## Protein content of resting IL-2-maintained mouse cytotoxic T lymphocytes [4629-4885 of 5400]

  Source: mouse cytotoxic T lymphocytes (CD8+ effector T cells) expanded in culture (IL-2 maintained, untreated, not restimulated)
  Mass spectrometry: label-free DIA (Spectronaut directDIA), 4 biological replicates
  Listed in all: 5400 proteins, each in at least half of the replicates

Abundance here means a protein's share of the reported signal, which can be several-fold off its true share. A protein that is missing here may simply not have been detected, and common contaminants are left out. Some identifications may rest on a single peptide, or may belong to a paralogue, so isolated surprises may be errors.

  Retreg3, Reticulophagy regulator 3 [Q9CQV4]  1.8 ppm
  Timm8b, Mitochondrial import inner membrane translocase subunit Tim8 B [P62077]  1.8 ppm
  Uqcc2, Ubiquinol-cytochrome c reductase complex assembly factor 2 [Q9CQY6]  1.8 ppm
  Mrps18c, Small ribosomal subunit protein bS18m [Q8R2L5]  1.8 ppm
  mt-Nd3, NADH-ubiquinone oxidoreductase chain 3 [P03899]  1.8 ppm
  Senp7, Sentrin-specific protease 7 [Q8BUH8]  1.8 ppm
  Atxn3, Ataxin-3 [Q9CVD2]  1.8 ppm
  Abhd16a, Phosphatidylserine lipase ABHD16A [Q9Z1Q2]  1.8 ppm
  Kif18b, Kinesin-like protein KIF18B [Q6PFD6]  1.8 ppm
  Fdft1, Squalene synthase [P53798]  1.8 ppm
  Man1a2, Mannosyl-oligosaccharide 1,2-alpha-mannosidase IB [P39098]  1.8 ppm
  Slc39a11, Zinc transporter ZIP11 [Q8BWY7]  1.8 ppm
  Mmtag2, Multiple myeloma tumor-associated protein 2 homolog [Q99LX5]  1.8 ppm
  Mettl23, Histone-arginine methyltransferase METTL23 [A2AA28]  1.8 ppm
  Cnih1, Protein cornichon homolog 1 [O35372]  1.7 ppm
  Cdc42se1, CDC42 small effector protein 1 [Q8BHL7]  1.7 ppm
  Dnajc24, DnaJ homolog subfamily C member 24 [Q91ZF0]  1.7 ppm
  Minpp1, Multiple inositol polyphosphate phosphatase 1 [Q9Z2L6]  1.7 ppm
  Ndufb1, NADH dehydrogenase [ubiquinone] 1 beta subcomplex subunit 1 [P0DN34]  1.7 ppm
  Pank3, Pantothenate kinase 3 [Q8R2W9]  1.7 ppm
  Tex2, Testis-expressed protein 2 [Q6ZPJ0]  1.7 ppm
  Nabp1, SOSS complex subunit B2 [Q8BGW5]  1.7 ppm
  Znrf2, E3 ubiquitin-protein ligase ZNRF2 [Q71FD5]  1.7 ppm
  Exog, Nuclease EXOG, mitochondrial [Q8C163]  1.7 ppm
  Kdm2b, Lysine-specific demethylase 2B [Q6P1G2]  1.7 ppm
  Mrpl57, Large ribosomal subunit protein mL63 [Q9CQF8]  1.7 ppm
  Slu7, Pre-mRNA-splicing factor SLU7 [Q8BHJ9]  1.7 ppm
  S100a1, Protein S100-A1 [P56565]  1.7 ppm
  Aida, Axin interactor, dorsalization-associated protein [Q8C4Q6]  1.7 ppm
  Iscu, Iron-sulfur cluster assembly enzyme ISCU [Q9D7P6]  1.7 ppm
  Ormdl2, ORM1-like protein 2 [Q9CQZ0]  1.7 ppm
  Synj1, Synaptojanin-1 [Q8CHC4]  1.7 ppm
  Grap, GRB2-related adapter protein [Q9CX99]  1.7 ppm
  Gpr141, Probable G-protein coupled receptor 141 [Q7TQP0]  1.7 ppm
  Marchf5, E3 ubiquitin-protein ligase MARCHF5 [Q3KNM2]  1.7 ppm
  Gtf3c2, General transcription factor 3C polypeptide 2 [Q8BL74]  1.7 ppm
  Appl2, DCC-interacting protein 13-beta [Q8K3G9]  1.7 ppm
  Gstz1, Maleylacetoacetate isomerase [Q9WVL0]  1.7 ppm
  Lamtor4, Ragulator complex protein LAMTOR4 [Q8CF66]  1.7 ppm
  Rap2a, Ras-related protein Rap-2a [Q80ZJ1]  1.7 ppm
  Parp4, Protein mono-ADP-ribosyltransferase PARP4 [E9PYK3]  1.7 ppm
  Fbxl8, F-box/LRR-repeat protein 8 [Q8CIG9]  1.7 ppm
  Agap3, Arf-GAP with GTPase, ANK repeat and PH domain-containing protein 3 [Q8VHH5]  1.7 ppm
  Tada2b, Transcriptional adaptor 2B [D3YW26]  1.7 ppm
  Rilp, Rab-interacting lysosomal protein [Q5ND29]  1.7 ppm
  Nagk, N-acetyl-D-glucosamine kinase [Q9QZ08]  1.7 ppm
  Mctp2, Multiple C2 and transmembrane domain-containing protein 2 [Q5RJH2]  1.7 ppm
  Spryd7, SPRY domain-containing protein 7 [Q3TFQ1]  1.7 ppm
  Sh2d3c, SH2 domain-containing protein 3C [Q9QZS8]  1.6 ppm
  Gpatch4, G patch domain-containing protein 4 [Q3TFK5]  1.6 ppm
  Dock5, Dedicator of cytokinesis protein 5 [B2RY04]  1.6 ppm
  Cep97, Centrosomal protein of 97 kDa [Q9CZ62]  1.6 ppm
  Acp6, Lysophosphatidic acid phosphatase type 6 [Q8BP40]  1.6 ppm
  Mios, GATOR2 complex protein MIOS [Q8VE19]  1.6 ppm
  rp9, Retinitis pigmentosa 9 protein homolog [P97762]  1.6 ppm
  Lrrc32, Transforming growth factor beta activator LRRC32 [G3XA59]  1.6 ppm
  Egr3, Early growth response protein 3 [P43300]  1.6 ppm
  Rnf121, E3 ubiquitin ligase Rnf121 [Q8R1Z9]  1.6 ppm
  Pter, N-acetyltaurine hydrolase [Q60866]  1.6 ppm
  Smpd1, Sphingomyelin phosphodiesterase [Q04519]  1.6 ppm
  Trappc6a, Trafficking protein particle complex subunit 6A [Q78XR0]  1.6 ppm
  Prkci, Protein kinase C iota type [Q62074]  1.6 ppm
  Rin3, Ras and Rab interactor 3 [P59729]  1.6 ppm
  Sco2, Protein SCO2 homolog, mitochondrial [Q8VCL2]  1.6 ppm
  Q3U6N9, UPF0488 protein C8orf33 homolog  1.6 ppm
  Polr1h, DNA-directed RNA polymerase I subunit RPA12 [Q791N7]  1.6 ppm
  Sesn2, Sestrin-2 [P58043]  1.6 ppm
  Nadk, NAD kinase [P58058]  1.6 ppm
  Mrpl33, Large ribosomal subunit protein bL33m [Q9CQP0]  1.6 ppm
  Gins2, DNA replication complex GINS protein PSF2 [Q9D600]  1.6 ppm
  Dip2b, Disco-interacting protein 2 homolog B [Q3UH60]  1.6 ppm
  Slc7a6, Y+L amino acid transporter 2 [Q8BGK6]  1.6 ppm
  Garem2, GRB2-associated and regulator of MAPK protein 2 [Q6PAJ3]  1.6 ppm
  Setd6, N-lysine methyltransferase SETD6 [Q9CWY3]  1.6 ppm
  Tipin, TIMELESS-interacting protein [Q91WA1]  1.6 ppm
  Knop1, Lysine-rich nucleolar protein 1 [Q9Z2Q2]  1.6 ppm
  Gzmf, Granzyme F [P08883]  1.6 ppm
  Mt-Cyb, Cytochrome b [P00158]  1.6 ppm
  Leng8, Leukocyte receptor cluster member 8 homolog [Q8CBY3]  1.6 ppm
  Dpagt1, UDP-N-acetylglucosamine--dolichyl-phosphate N-acetylglucosaminephosphotransferase [P42867]  1.6 ppm
  Alg1, Chitobiosyldiphosphodolichol beta-mannosyltransferase [Q921Q3]  1.6 ppm
  Chp1, Calcineurin B homologous protein 1 [P61022]  1.6 ppm
  Dgcr8, Microprocessor complex subunit DGCR8 [Q9EQM6]  1.6 ppm
  Telo2, Telomere length regulation protein TEL2 homolog [Q9DC40]  1.6 ppm
  Hvcn1, Voltage-gated hydrogen channel 1 [Q3U2S8]  1.6 ppm
  Rxrb, Retinoic acid receptor RXR-beta [P28704]  1.6 ppm
  Pdrg1, p53 and DNA damage-regulated protein 1 [P59048]  1.5 ppm
  Dusp3, Dual specificity protein phosphatase 3 [Q9D7X3]  1.5 ppm
  Pex3, Peroxisomal biogenesis factor 3 [Q9QXY9]  1.5 ppm
  Ubn2, Ubinuclein-2 [Q80WC1]  1.5 ppm
  Snrnp27, U4/U6.U5 small nuclear ribonucleoprotein 27 kDa protein [Q8K194]  1.5 ppm
  Plgrkt, Plasminogen receptor (KT) [Q9D3P8]  1.5 ppm
  Irgq, Immunity-related GTPase family Q protein [Q8VIM9]  1.5 ppm
  Adap1, ArfGAP with dual PH domains 1 [E9PY16]  1.5 ppm
  Prr11, Proline-rich protein 11 [Q8BHE0]  1.5 ppm
  Pwwp3a, PWWP domain-containing DNA repair factor 3A [Q6DID5]  1.5 ppm
  Acsf3, Malonate--CoA ligase ACSF3, mitochondrial [Q3URE1]  1.5 ppm
  Abi2, Abl interactor 2 [P62484]  1.5 ppm
  Med25, Mediator of RNA polymerase II transcription subunit 25 [Q8VCB2]  1.5 ppm
  Lsm1, U6 snRNA-associated Sm-like protein LSm1 [Q8VC85]  1.5 ppm
  Ciao2a, Cytosolic iron-sulfur assembly component 2A [Q9DCL2]  1.5 ppm
  Timm8a1, Mitochondrial import inner membrane translocase subunit Tim8 A [Q9WVA2]  1.5 ppm
  Odc1, Ornithine decarboxylase [P00860]  1.5 ppm
  Sharpin, Sharpin [Q91WA6]  1.5 ppm
  Rpp25l, Ribonuclease P protein subunit p25-like protein [Q99JH1]  1.5 ppm
  Ccm2, Cerebral cavernous malformations protein 2 homolog [Q8K2Y9]  1.5 ppm
  Pogz, Pogo transposable element with ZNF domain [Q8BZH4]  1.5 ppm
  Med12, Mediator of RNA polymerase II transcription subunit 12 [A2AGH6]  1.5 ppm
  Itpk1, Inositol-tetrakisphosphate 1-kinase [Q8BYN3]  1.5 ppm
  Pkp1, Plakophilin-1 [P97350]  1.5 ppm
  Fam133b, Protein FAM133B [Q9CVI2]  1.4 ppm
  Rad9a, Cell cycle checkpoint control protein RAD9A [Q9Z0F6]  1.4 ppm
  Nr2c2ap, Nuclear receptor 2C2-associated protein [Q3TV70]  1.4 ppm
  Arfip2, Arfaptin-2 [Q8K221]  1.4 ppm
  Ccl4, C-C motif chemokine 4 [P14097]  1.4 ppm
  Ckap2l, Cytoskeleton-associated protein 2-like [Q7TS74]  1.4 ppm
  Uimc1, BRCA1-A complex subunit RAP80 [Q5U5Q9]  1.4 ppm
  Stard5, StAR-related lipid transfer protein 5 [Q9EPQ7]  1.4 ppm
  Ccny, Cyclin-Y [Q8BGU5]  1.4 ppm
  Rnaseh1, Ribonuclease H1 [O70338]  1.4 ppm
  Uqcc1, Ubiquinol-cytochrome c reductase complex assembly factor 1 [Q9CWU6]  1.4 ppm
  Crabp2, Cellular retinoic acid-binding protein 2 [P22935]  1.4 ppm
  Ccl3, C-C motif chemokine 3 [P10855]  1.4 ppm
  Taf12, Transcription initiation factor TFIID subunit 12 [Q8VE65]  1.4 ppm
  Il24, Interleukin-24 [Q925S4]  1.4 ppm
  Usp34, Ubiquitin carboxyl-terminal hydrolase 34 [Q6ZQ93]  1.4 ppm
  Atm, Serine-protein kinase ATM [Q62388]  1.4 ppm
  Taf5, Transcription initiation factor TFIID subunit 5 [Q8C092]  1.4 ppm
  Otulinl, Inactive ubiquitin thioesterase OTULINL [Q3TVP5]  1.4 ppm
  Txlng, Gamma-taxilin [Q8BHN1]  1.4 ppm
  Acox1, Peroxisomal acyl-coenzyme A oxidase 1 [Q9R0H0]  1.4 ppm
  Chtf8, Chromosome transmission fidelity protein 8 homolog [P0CG15]  1.4 ppm
  Fbxo22, F-box only protein 22 [Q78JE5]  1.4 ppm
  Cd160, CD160 antigen [O88875]  1.4 ppm
  Notch2, Neurogenic locus notch homolog protein 2 [O35516]  1.4 ppm
  Itga4, Integrin alpha-4 [Q00651]  1.4 ppm
  Nadk2, NAD kinase 2, mitochondrial [Q8C5H8]  1.4 ppm
  Cfb, Complement factor B [P04186]  1.4 ppm
  Creg1, Protein CREG1 [O88668]  1.4 ppm
  Q9D7E4, UPF0449 protein C19orf25 homolog  1.4 ppm
  Tapt1, Transmembrane anterior posterior transformation protein 1 [Q4VBD2]  1.4 ppm
  Znf22, Zinc finger protein 22 [Q9ERU3]  1.4 ppm
  Gigyf1, GRB10-interacting GYF protein 1 [Q99MR1]  1.4 ppm
  Pomp, Proteasome maturation protein [Q9CQT5]  1.4 ppm
  Il1a, Interleukin-1 alpha [P01582]  1.4 ppm
  Mafg, Transcription factor MafG [O54790]  1.4 ppm
  Gtf2h1, General transcription factor IIH subunit 1 [Q9DBA9]  1.4 ppm
  Dennd1b, DENN domain-containing protein 1B [Q3U1T9]  1.4 ppm
  Polr2m, DNA-directed RNA polymerase II subunit GRINL1A [Q6P6I6]  1.4 ppm
  Rapgef1, Rap guanine nucleotide exchange factor (GEF) 1 [A0A5F8MPI9]  1.4 ppm
  Tbc1d22b, TBC1 domain family, member 22B [A0A3Q4EHL1]  1.4 ppm
  Hjurp, Holliday junction recognition protein [Q6PG16]  1.3 ppm
  Upf2, Regulator of nonsense transcripts 2 [A2AT37]  1.3 ppm
  Klf16, Krueppel-like factor 16 [P58334]  1.3 ppm
  Rasgrp1, RAS guanyl-releasing protein 1 [Q9Z1S3]  1.3 ppm
  Cib1, Calcium and integrin-binding protein 1 [Q9Z0F4]  1.3 ppm
  Fn3krp, Ketosamine-3-kinase [Q8K274]  1.3 ppm
  Glul, Glutamine synthetase [P15105]  1.3 ppm
  Nab1, NGFI-A-binding protein 1 [Q61122]  1.3 ppm
  Zcchc9, Zinc finger CCHC domain-containing protein 9 [Q8R1J3]  1.3 ppm
  Tnfsf14, Tumor necrosis factor ligand superfamily member 14 [Q9QYH9]  1.3 ppm
  Gabarap, Gamma-aminobutyric acid receptor-associated protein [Q9DCD6]  1.3 ppm
  Mettl6, tRNA N(3)-cytidine methyltransferase METTL6 [Q8BVH9]  1.3 ppm
  Smarcal1, SWI/SNF-related matrix-associated actin-dependent regulator of chromatin subfamily A-like protein 1 [Q8BJL0]  1.3 ppm
  Btd, Biotinidase [Q8CIF4]  1.3 ppm
  Lin9, Protein lin-9 homolog [Q8C735]  1.3 ppm
  Fbxo28, F-box only protein 28 [Q8BIG4]  1.3 ppm
  Nr4a3, Nuclear receptor subfamily 4 group A member 3 [Q9QZB6]  1.3 ppm
  Mrpl17, Large ribosomal subunit protein bL17m [Q9D8P4]  1.3 ppm
  Cnep1r1, Nuclear envelope phosphatase-regulatory subunit 1 [Q3UJ81]  1.3 ppm
  Atxn2, Ataxin-2 [O70305]  1.3 ppm
  Med10, Mediator of RNA polymerase II transcription subunit 10 [Q9CXU0]  1.3 ppm
  Ppip5k2, Inositol hexakisphosphate and diphosphoinositol-pentakisphosphate kinase 2 [Q6ZQB6]  1.3 ppm
  Nr4a1, Nuclear receptor subfamily 4 group A member 1 [P12813]  1.3 ppm
  Cdkn1b, Cyclin-dependent kinase inhibitor 1B [P46414]  1.3 ppm
  Trabd, TraB domain-containing protein [Q99JY4]  1.3 ppm
  Rabl3, Rab-like protein 3 [Q9D4V7]  1.3 ppm
  Anxa3, Annexin A3 [O35639]  1.3 ppm
  Scaf1, Splicing factor, arginine/serine-rich 19 [Q5U4C3]  1.3 ppm
  Ppic, Peptidyl-prolyl cis-trans isomerase C [P30412]  1.3 ppm
  Kif14, Kinesin-like protein KIF14 [L0N7N1]  1.3 ppm
  Dsn1, Kinetochore-associated protein DSN1 homolog [Q9CYC5]  1.3 ppm
  Pcbd2, Pterin-4-alpha-carbinolamine dehydratase 2 [Q9CZL5]  1.3 ppm
  Jun, Transcription factor Jun [P05627]  1.3 ppm
  Tia1, Cytotoxic granule associated RNA binding protein TIA1 [P52912]  1.3 ppm
  Gmeb1, Glucocorticoid modulatory element-binding protein 1 [Q9JL60]  1.3 ppm
  Cdk19/Cdk8, Cyclin-dependent kinase 19 [Q8BWD8]  1.3 ppm
  Yipf4, Protein YIPF4 [Q8C407]  1.3 ppm
  Dcakd, Dephospho-CoA kinase domain-containing protein [Q8BHC4]  1.3 ppm
  Nemp1, Nuclear envelope integral membrane protein 1 [Q6ZQE4]  1.3 ppm
  Cdca7, Cell division cycle-associated protein 7 [Q9D0M2]  1.3 ppm
  Polr1f, DNA-directed RNA polymerase I subunit RPA43 [Q78WZ7]  1.3 ppm
  Plekhf2, Pleckstrin homology domain-containing family F member 2 [Q91WB4]  1.3 ppm
  Mfsd1, Lysosomal dipeptide transporter MFSD1 [Q9DC37]  1.3 ppm
  Mad2l1bp, MAD2L1-binding protein [Q9DCX1]  1.2 ppm
  Egr2, E3 SUMO-protein ligase EGR2 [P08152]  1.2 ppm
  Med8, Mediator of RNA polymerase II transcription subunit 8 [Q9D7W5]  1.2 ppm
  Rchy1, RING finger and CHY zinc finger domain-containing protein 1 [Q9CR50]  1.2 ppm
  Bet1, BET1 homolog [O35623]  1.2 ppm
  Tmem259, Membralin [Q8CIV2]  1.2 ppm
  Tdrd3, Tudor domain-containing protein 3 [Q91W18]  1.2 ppm
  Dcun1d3, DCN1-like protein 3 [Q8K0V2]  1.2 ppm
  Dph6, Diphthine--ammonia ligase [Q9CQ28]  1.2 ppm
  Acrbp, Acrosin-binding protein [Q3V140]  1.2 ppm
  Arid3a, AT-rich interactive domain-containing protein 3A [Q62431]  1.2 ppm
  Tpcn1, Two pore calcium channel protein 1 [Q9EQJ0]  1.2 ppm
  Ttc33, Tetratricopeptide repeat protein 33 [Q9D6K7]  1.2 ppm
  Erlin1, Erlin-1 [Q91X78]  1.2 ppm
  Rab27b, Ras-related protein Rab-27B [Q99P58]  1.2 ppm
  Srgn, Serglycin [P13609]  1.2 ppm
  Selplg, P-selectin glycoprotein ligand 1 [Q62170]  1.2 ppm
  Adat2, tRNA-specific adenosine deaminase 2 [Q6P6J0]  1.2 ppm
  Rpusd2, Pseudouridylate synthase RPUSD2 [Q149F1]  1.2 ppm
  Ncor2, Nuclear receptor corepressor 2 [Q9WU42]  1.2 ppm
  Vcpkmt, Protein N-lysine methyltransferase METTL21D [Q8C436]  1.2 ppm
  Dus1l, tRNA-dihydrouridine(16/17) synthase [NAD(P)(+)]-like [Q8C2P3]  1.2 ppm
  Rab33b/Rab33a, Ras-related protein Rab-33B [O35963]  1.2 ppm
  Hmgn1, Non-histone chromosomal protein HMG-14 [P18608]  1.2 ppm
  Spats2, Spermatogenesis-associated serine-rich protein 2 [Q8K1N4]  1.2 ppm
  Saysd1, SAYSvFN domain-containing protein 1 [Q8K190]  1.2 ppm
  Cd244, Natural killer cell receptor 2B4 [Q07763]  1.2 ppm
  Sla, Src-like-adapter [Q60898]  1.2 ppm
  Golph3l, Golgi phosphoprotein 3-like [Q8R088]  1.2 ppm
  Lamtor5, Ragulator complex protein LAMTOR5 [Q9D1L9]  1.2 ppm
  Arhgap11a, Rho GTPase-activating protein 11A [Q80Y19]  1.2 ppm
  Gimap3, GTPase IMAP family member 3 [Q99MI6]  1.2 ppm
  Ncf1, Neutrophil cytosol factor 1 [Q09014]  1.2 ppm
  Rnf214, RING finger protein 214 [Q8BFU3]  1.2 ppm
  Setx, Probable helicase senataxin [A2AKX3]  1.2 ppm
  Prcc, Papillary Renal Cell carcinoma (Translocation-associated) [Q9EQC8]  1.2 ppm
  Kctd17, Potassium channel tetramerisation domain-containing 17 [A0A2R8VHM0]  1.2 ppm
  Gfm2, Ribosome-releasing factor 2, mitochondrial [Q8R2Q4]  1.2 ppm
  Trim27, Zinc finger protein RFP [Q62158]  1.2 ppm
  Ccnb2, G2/mitotic-specific cyclin-B2 [P30276]  1.2 ppm
  Sass6, Spindle assembly abnormal protein 6 homolog [Q80UK7]  1.2 ppm
  Vars2, Valine--tRNA ligase, mitochondrial [Q3U2A8]  1.2 ppm
  Mbp, Myelin basic protein [P04370]  1.2 ppm
  Dennd1c, DENN domain-containing protein 1C [Q8CFK6]  1.2 ppm
  Inpp5k, Inositol polyphosphate 5-phosphatase K [Q8C5L6]  1.1 ppm
  Dus2, tRNA-dihydrouridine(20) synthase [NAD(P)+]-like [Q9D7B1]  1.1 ppm
  Kdm1b, Lysine-specific histone demethylase 1B [Q8CIG3]  1.1 ppm
  Med11, Mediator of RNA polymerase II transcription subunit 11 [Q9D8C6]  1.1 ppm
  Tmem163, Transmembrane protein 163 [Q8C996]  1.1 ppm
  N4bp2, NEDD4-binding protein 2 [F8VQG7]  1.1 ppm
  Atp13a3, Polyamine-transporting ATPase 13A3 [Q5XF89]  1.1 ppm
  Kif1c, Kinesin-like protein KIF1C [O35071]  1.1 ppm
  Zc3h7a, Zinc finger CCCH type-containing 7 A [E9PWW6]  1.1 ppm
  Pfn2, Profilin-2 [Q9JJV2]  1.1 ppm
  Gstm5, Glutathione S-transferase Mu 5 [P48774]  1.1 ppm
  Pim1, Serine/threonine-protein kinase pim-1 [P06803]  1.1 ppm
  Tmlhe, Trimethyllysine dioxygenase, mitochondrial [Q91ZE0]  1.1 ppm
  Mettl14, N(6)-adenosine-methyltransferase non-catalytic subunit METTL14 [Q3UIK4]  1.1 ppm
  Cln5, Bis(monoacylglycero)phosphate synthase CLN5 [Q3UMW8]  1.1 ppm
  Senp1, Sentrin-specific protease 1 [P59110]  1.1 ppm
  Plcb3, 1-phosphatidylinositol 4,5-bisphosphate phosphodiesterase beta-3 [P51432]  1.1 ppm
  Zbtb1, Zinc finger and BTB domain-containing protein 1 [Q91VL9]  1.1 ppm
  Fpgs, Folylpolyglutamate synthase, mitochondrial [P48760]  1.1 ppm